yabB (Probable RNA methyltransferase YabB), Bacillus subtilis

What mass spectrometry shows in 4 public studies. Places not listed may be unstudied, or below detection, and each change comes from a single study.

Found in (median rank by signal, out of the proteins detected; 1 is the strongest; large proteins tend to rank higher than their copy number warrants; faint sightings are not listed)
- cultured cells  rank 850 of 1700 (3 studies, 840 to 890)
- pellicle biofilm  rank 1500 of 2500 (1 study)

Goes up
- ymcA deletion vs wild type, late exponential phase — Bacillus subtilis 168 cells grown in LB — 1.7× (n=4)

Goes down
- 3% ethanol (60 min) vs untreated — Bacillus subtilis PY79 wild-type cells — 1.8× (n=3)
- 3% ethanol (60 min) vs untreated, in stressosome deletion strain — Bacillus subtilis PY79 cells with clean deletion of rsbRA-rsbS and all other stressosome components — 1.6× (n=3)